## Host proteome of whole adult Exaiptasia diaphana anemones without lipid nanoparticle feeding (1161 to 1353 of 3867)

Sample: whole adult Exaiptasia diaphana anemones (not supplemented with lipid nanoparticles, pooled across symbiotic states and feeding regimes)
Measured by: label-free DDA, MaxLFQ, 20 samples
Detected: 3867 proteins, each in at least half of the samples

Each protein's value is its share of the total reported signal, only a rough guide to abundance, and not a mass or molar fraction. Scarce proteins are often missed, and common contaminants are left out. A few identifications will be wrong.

Toxin PsTX-60A (KXJ30013.1) — 0.012%
Zinc metalloproteinase nas-15 (KXJ12850.1) — 0.012%
Acetyl-CoA acetyltransferase, mitochondrial (KXJ10101.1) — 0.012%
Copine-3 (KXJ18449.1) — 0.012%
Dipeptidase 1 (KXJ05810.1) — 0.012%
NADH dehydrogenase [ubiquinone] 1 alpha subcomplex subunit 9, mitochondrial (KXJ25938.1) — 0.012%
Phosphatidylinositol-binding clathrin assembly protein, partial (KXJ07069.1) — 0.012%
Eukaryotic translation initiation factor 4B (KXJ23300.1) — 0.012%
Elongation factor Tu, mitochondrial (KXJ23367.1) — 0.012%
Ribosomal RNA small subunit methyltransferase C (KXJ24230.1) — 0.012%
Prefoldin subunit 6 (KXJ29644.1) — 0.012%
Protein SET (KXJ29539.1) — 0.012%
V-type proton ATPase subunit d 1 (KXJ18462.1) — 0.012%
Cytochrome c oxidase subunit 5B, mitochondrial (KXJ21211.1) — 0.012%
Golgi-associated plant pathogenesis-related protein 1 (KXJ08635.1) — 0.012%
60S ribosomal protein L34 (KXJ20546.1) — 0.012%
Syntenin-1 (KXJ16834.1) — 0.012%
PH domain-containing protein (KXJ29525.1) — 0.012%
Universal stress protein Slr1101 (KXJ16976.1) — 0.012%
Transmembrane protein Tmp21 (KXJ17492.1) — 0.012%
Ferrochelatase, mitochondrial (KXJ17342.1) — 0.012%
Sulfide:quinone oxidoreductase, mitochondrial (KXJ13618.1) — 0.012%
Valine--tRNA ligase (KXJ19421.1) — 0.012%
Acyl-CoA synthetase short-chain family member 3, mitochondrial (KXJ18529.1) — 0.012%
cGMP-dependent protein kinase 1 (KXJ26034.1) — 0.012%
Tumor protein p63-regulated gene 1-like protein (KXJ19825.1) — 0.012%
Hydroxyacid oxidase 2 (KXJ30029.1) — 0.012%
hypothetical protein AC249_AIPGENE2292 (KXJ10577.1) — 0.012%
von Willebrand factor A domain-containing protein 2 (KXJ15598.1) — 0.012%
hypothetical protein AC249_AIPGENE2788 (KXJ09226.1) — 0.012%
hypothetical protein AC249_AIPGENE22522 (KXJ25169.1) — 0.012%
von Willebrand factor D and EGF domain-containing protein (KXJ10045.1) — 0.012%
Aldehyde dehydrogenase family 3 member B1 (KXJ14490.1) — 0.012%
Heterogeneous nuclear ribonucleoprotein A/B (KXJ27730.1) — 0.012%
Laminin subunit alpha (KXJ29139.1) — 0.012%
Golgi-associated plant pathogenesis-related protein 1 (KXJ21181.1) — 0.012%
Ethanolamine-phosphate cytidylyltransferase (KXJ29407.1) — 0.012%
CD63 antigen (KXJ23225.1) — 0.012%
Tripartite motif-containing protein 2 (KXJ13971.1) — 0.012%
Metastasis-associated protein MTA1 (KXJ24682.1) — 0.012%
Protein ERGIC-53 (KXJ16900.1) — 0.012%
Malate dehydrogenase (KXJ16720.1) — 0.012%
hypothetical protein AC249_AIPGENE27667 (KXJ25875.1) — 0.012%
Glutamate dehydrogenase, mitochondrial (KXJ18637.1) — 0.012%
Xylose isomerase (KXJ21884.1) — 0.012%
2-oxoglutarate dehydrogenase-like, mitochondrial (KXJ27697.1) — 0.012%
Eukaryotic translation initiation factor 3 subunit C (KXJ27749.1) — 0.012%
Myosin-2 essential light chain (KXJ19325.1) — 0.012%
Eukaryotic translation initiation factor 3 subunit B (KXJ12162.1) — 0.012%
Tauropine dehydrogenase (KXJ22109.1) — 0.012%
High mobility group protein HMGI-C (KXJ11825.1) — 0.012%
hypothetical protein AC249_AIPGENE4584 (KXJ16154.1) — 0.011%
Glutamate carboxypeptidase 2 (KXJ17496.1) — 0.011%
Succinyl-CoA:3-ketoacid coenzyme A transferase 1, mitochondrial (KXJ15867.1) — 0.011%
NADH dehydrogenase [ubiquinone] 1 beta subcomplex subunit 8, mitochondrial (KXJ09447.1) — 0.011%
Alpha-N-acetylgalactosaminidase (KXJ25958.1) — 0.011%
putative white-brown complex-like protein 30 (KXJ13552.1) — 0.011%
Caprin-1 (KXJ18115.1) — 0.011%
Poly(rC)-binding protein 3 (KXJ28358.1) — 0.011%
SAP domain-containing ribonucleoprotein (KXJ28161.1) — 0.011%
U6 snRNA-associated Sm-like protein LSm3 (KXJ15872.1) — 0.011%
MAM and LDL-receptor class A domain-containing protein 2 (KXJ13024.1) — 0.011%
Succinyl-CoA ligase (KXJ17281.1) — 0.011%
Synaptotagmin-14 (KXJ19822.1) — 0.011%
Enoyl-CoA delta isomerase 2, mitochondrial (KXJ24222.1) — 0.011%
NADH dehydrogenase [ubiquinone] 1 alpha subcomplex subunit 6 (KXJ28804.1) — 0.011%
Ras-related protein Rab-4B (KXJ17758.1) — 0.011%
Betaine aldehyde dehydrogenase (KXJ18884.1) — 0.011%
Prefoldin subunit 2 (KXJ15050.1) — 0.011%
Golgi-associated plant pathogenesis-related protein 1 (KXJ08236.1) — 0.011%
Organic cation transporter-like protein (KXJ05498.1) — 0.011%
Integrin-linked protein kinase (KXJ17437.1) — 0.011%
Methylcrotonoyl-CoA carboxylase subunit alpha, mitochondrial (KXJ23133.1) — 0.011%
Universal stress protein MJ0577 (KXJ12586.1) — 0.011%
hypothetical protein AC249_AIPGENE27505 (KXJ14920.1) — 0.011%
26S protease regulatory subunit 6B (KXJ12897.1) — 0.011%
Ribokinase (KXJ24825.1) — 0.011%
U1 small nuclear ribonucleoprotein A (KXJ17619.1) — 0.011%
N-acetylserotonin O-methyltransferase-like protein (KXJ23975.1) — 0.011%
Omega-amidase NIT2 (KXJ28088.1) — 0.011%
hypothetical protein AC249_AIPGENE19621 (KXJ21351.1) — 0.011%
NADH dehydrogenase [ubiquinone] 1 beta subcomplex subunit 10 (KXJ28601.1) — 0.011%
NADH dehydrogenase [ubiquinone] iron-sulfur protein 3, mitochondrial (KXJ23808.1) — 0.011%
Epoxide hydrolase 1 (KXJ12401.1) — 0.011%
Charged multivesicular body protein 4b (KXJ13581.1) — 0.011%
Mesencephalic astrocyte-derived neurotrophic factor-like (KXJ15780.1) — 0.011%
BTB/POZ domain-containing protein KCTD8 (KXJ25834.1) — 0.011%
Na(+)/H(+) antiporter NhaA (KXJ13816.1) — 0.011%
Histone deacetylase 2 (KXJ10494.1) — 0.011%
Vacuolar protein sorting-associated protein 4B (KXJ24200.1) — 0.011%
Sushi, von Willebrand factor type A, EGF and pentraxin domain-containing protein 1 (KXJ15312.1) — 0.011%
Integrin alpha-4 (KXJ25122.1) — 0.011%
Acetyl-CoA acetyltransferase, mitochondrial (KXJ10109.1) — 0.011%
N-acyl-phosphatidylethanolamine-hydrolyzing phospholipase D (KXJ11823.1) — 0.011%
hypothetical protein AC249_AIPGENE18985 (KXJ27353.1) — 0.011%
Aflatoxin B1 aldehyde reductase member 4 (KXJ27860.1) — 0.011%
Polycystin-2 (KXJ23969.1) — 0.011%
AP-2 complex subunit alpha-2 (KXJ10809.1) — 0.011%
Vacuolar protein sorting-associated protein 26B-like (KXJ13550.1) — 0.011%
hypothetical protein AC249_AIPGENE9279 (KXJ26675.1) — 0.011%
Mitochondrial import inner membrane translocase subunit Tim9 (KXJ19851.1) — 0.011%
Golgi-associated plant pathogenesis-related protein 1 (KXJ08632.1) — 0.011%
CD63 antigen (KXJ23239.1) — 0.011%
Procollagen-lysine,2-oxoglutarate 5-dioxygenase 3 (KXJ12678.1) — 0.011%
Extracellular matrix protein FRAS1 (KXJ26420.1) — 0.011%
Syntaxin-binding protein 1 (KXJ29595.1) — 0.011%
Dystrobrevin beta (KXJ14304.1) — 0.011%
U6 snRNA-associated Sm-like protein LSm4 (KXJ15930.1) — 0.011%
Ribonuclease UK114 (KXJ27889.1) — 0.011%
Pyruvate kinase PKM (KXJ13625.1) — 0.011%
ZP domain-containing protein (KXJ15240.1) — 0.011%
5-oxoprolinase (KXJ17850.1) — 0.011%
hypothetical protein AC249_AIPGENE17973 (KXJ10355.1) — 0.011%
TOM1-like protein 2 (KXJ22809.1) — 0.011%
Ubiquitin-conjugating enzyme E2-22 kDa (KXJ22436.1) — 0.011%
hypothetical protein AC249_AIPGENE15042 (KXJ14319.1) — 0.011%
Protein mab-21-like 2 (KXJ09755.1) — 0.011%
Translational activator GCN1 (KXJ29390.1) — 0.01%
Golgi apparatus protein 1 (KXJ24182.1) — 0.01%
Voltage-dependent L-type calcium channel subunit beta-2 (KXJ28099.1) — 0.01%
Thioredoxin domain-containing protein 17 (KXJ27929.1) — 0.01%
hypothetical protein AC249_AIPGENE12832, partial (KXJ06165.1) — 0.01%
Hypoxia up-regulated protein 1 (KXJ15065.1) — 0.01%
Stromal cell-derived factor 2 (KXJ23447.1) — 0.01%
Uncharacterized protein 259R (KXJ15002.1) — 0.01%
Phosphonoacetaldehyde hydrolase (KXJ26062.1) — 0.01%
17-beta-hydroxysteroid dehydrogenase type 6 (KXJ19453.1) — 0.01%
hypothetical protein AC249_AIPGENE7317 (KXJ20503.1) — 0.01%
Phosphotriesterase-related protein (KXJ13880.1) — 0.01%
Transmembrane protease serine 6 (KXJ23477.1) — 0.01%
Collagen alpha-2(I) chain (KXJ21159.1) — 0.01%
Glutaminyl-peptide cyclotransferase-like protein (KXJ07582.1) — 0.01%
Eukaryotic translation initiation factor 4H (KXJ29003.1) — 0.01%
Thioredoxin, mitochondrial (KXJ14318.1) — 0.01%
Amiloride-sensitive amine oxidase [copper-containing] (KXJ24596.1) — 0.01%
Vacuolar protein sorting-associated protein 37B (KXJ28946.1) — 0.01%
Tetratricopeptide repeat protein 28 (KXJ10930.1) — 0.01%
Zinc finger RNA-binding protein (KXJ15689.1) — 0.01%
Tubby protein-like (KXJ08880.1) — 0.01%
26S proteasome non-ATPase regulatory subunit 11A (KXJ17356.1) — 0.01%
Collagen alpha-6(VI) chain (KXJ15571.1) — 0.01%
Pejvakin (KXJ08722.1) — 0.01%
3-hydroxyisobutyrate dehydrogenase, mitochondrial (KXJ23312.1) — 0.01%
Dehydrogenase/reductase SDR family member 1 (KXJ13590.1) — 0.01%
Sulfite oxidase, mitochondrial (KXJ15950.1) — 0.01%
Ras-related protein Rab-11B (KXJ15742.1) — 0.01%
Laminin subunit beta-2 (KXJ20175.1) — 0.01%
Signal peptidase complex catalytic subunit SEC11C (KXJ27065.1) — 0.01%
Transmembrane protease serine 9 (KXJ23482.1) — 0.01%
Cell surface glycoprotein 1 (KXJ21023.1) — 0.01%
Toxin AvTX-60A (KXJ30017.1) — 0.01%
Long chain acyl-CoA synthetase 8 (KXJ24944.1) — 0.01%
2,4-dienoyl-CoA reductase, mitochondrial (KXJ18475.1) — 0.01%
Arachidonate 5-lipoxygenase (KXJ23341.1) — 0.01%
BTB/POZ domain-containing protein KCTD21 (KXJ08362.1) — 0.01%
Aspartyl aminopeptidase (KXJ16972.1) — 0.01%
Alpha-N-acetylgalactosamine-specific lectin (KXJ10130.1) — 0.01%
hypothetical protein AC249_AIPGENE24742 (KXJ24657.1) — 0.01%
Spermatogenesis associated 6-like protein (KXJ04202.1) — 0.01%
Adenine phosphoribosyltransferase (KXJ27407.1) — 0.0099%
Cathepsin Z (KXJ15740.1) — 0.0099%
Zinc metalloproteinase nas-15 (KXJ23077.1) — 0.0099%
Sushi, von Willebrand factor type A, EGF and pentraxin domain-containing protein 1 (KXJ27488.1) — 0.0099%
Pyridoxal-dependent decarboxylase domain-containing protein 1 (KXJ27144.1) — 0.0099%
hypothetical protein AC249_AIPGENE17559 (KXJ27215.1) — 0.0099%
Chymotrypsinogen B (KXJ10614.1) — 0.0099%
Allantoicase (KXJ22925.1) — 0.0099%
Ganglioside GM2 activator (KXJ21519.1) — 0.0099%
hypothetical protein AC249_AIPGENE6917 (KXJ25425.1) — 0.0099%
Lipoxygenase-likey domain-containing protein 1 (KXJ25025.1) — 0.0098%
Fumarylacetoacetase (KXJ16991.1) — 0.0098%
hypothetical protein AC249_AIPGENE19220 (KXJ13434.1) — 0.0098%
Endonuclease/exonuclease/phosphatase family domain-containing protein 1 (KXJ24206.1) — 0.0098%
hypothetical protein AC249_AIPGENE6952 (KXJ25382.1) — 0.0098%
hypothetical protein AC249_AIPGENE20132 (KXJ13632.1) — 0.0098%
39S ribosomal protein L12, mitochondrial (KXJ23679.1) — 0.0098%
Nuclear transport factor 2 (KXJ16357.1) — 0.0098%
Prefoldin subunit 5 (KXJ25692.1) — 0.0098%
Anoctamin-5 (KXJ26647.1) — 0.0098%
Dynamin-1-like protein (KXJ12717.1) — 0.0098%
NADH dehydrogenase [ubiquinone] 1 alpha subcomplex subunit 7 (KXJ18341.1) — 0.0098%
U6 snRNA-associated Sm-like protein LSm2 (KXJ23587.1) — 0.0098%
Inositol monophosphatase 1 (KXJ10826.1) — 0.0097%
Protein dpy-30-like (KXJ19151.1) — 0.0097%
hypothetical protein AC249_AIPGENE17067 (KXJ29133.1) — 0.0097%
Tyrosine--tRNA ligase, cytoplasmic (KXJ14393.1) — 0.0097%
Protein lethal(2)essential for life (KXJ12532.1) — 0.0097%
Electron transfer flavoprotein-ubiquinone oxidoreductase, mitochondrial (KXJ22450.1) — 0.0097%
2-hydroxyacyl-CoA lyase 1 (KXJ29821.1) — 0.0097%
Protein transport protein Sec24C (KXJ26520.1) — 0.0097%
Vinexin (KXJ17927.1) — 0.0097%
Mitochondrial amidoxime-reducing component 1 (KXJ17521.1) — 0.0097%
Cytosolic 5'-nucleotidase 3A (KXJ08759.1) — 0.0097%